Title: Candida albicans CRH11, Crh-like protein CRH11

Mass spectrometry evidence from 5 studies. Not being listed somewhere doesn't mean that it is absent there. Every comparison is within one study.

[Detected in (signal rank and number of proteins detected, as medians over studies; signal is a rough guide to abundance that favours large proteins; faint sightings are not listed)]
- cultured cells: no. 1800 of 3600 (3 studies, 1700 to 1900)
- bone marrow-derived macrophages (Mus musculus with Candida albicans): no. 3400 of 9300 (1 study)

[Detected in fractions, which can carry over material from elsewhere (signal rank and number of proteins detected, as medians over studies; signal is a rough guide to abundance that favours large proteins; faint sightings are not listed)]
- biofilm, extracellular vesicles: no. 44 of 400 (1 study)

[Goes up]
- Candida albicans SC5314 cells; Lee medium vs YNB minimal medium: 3.3x (n=4)